== RAD23C – Ubiquitin receptor RAD23c, Arabidopsis thaliana [Q84L31] ==

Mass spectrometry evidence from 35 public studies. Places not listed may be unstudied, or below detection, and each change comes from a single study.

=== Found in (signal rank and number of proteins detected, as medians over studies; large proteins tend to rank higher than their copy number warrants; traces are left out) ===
cultured cells — no. 1200 of 4700 (2 studies, 560 to 1800)
seedling — no. 1300 of 5000 (11 studies, middle half 1100 to 1700)
leaf epidermis — no. 1600 of 3700 (1 study)
leaf — no. 1500 of 3100 (8 studies, middle half 1100 to 1600)
cell suspension culture — no. 2100 of 4800 (1 study)
root — no. 2400 of 6200 (4 studies, 2000 to 3800)
whole plant — no. 2100 of 4600 (5 studies, 1000 to 3200)
leaf epidermis (Arabidopsis thaliana with Fusarium graminearum) — no. 1900 of 3600 (1 study)
shoot — no. 2100 of 4400 (3 studies, 1800 to 2200)
rosette — no. 2200 of 4600 (2 studies, 1900 to 2500)
mature pollen — no. 2200 of 3700 (1 study)

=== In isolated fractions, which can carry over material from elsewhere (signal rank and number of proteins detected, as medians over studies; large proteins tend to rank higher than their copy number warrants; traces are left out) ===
seedling, heat-stable proteome — no. 120 of 650 (1 study)
germinating seed, heat-stable proteome — no. 120 of 490 (1 study)
hypocotyl, cytosol — no. 420 of 2900 (1 study)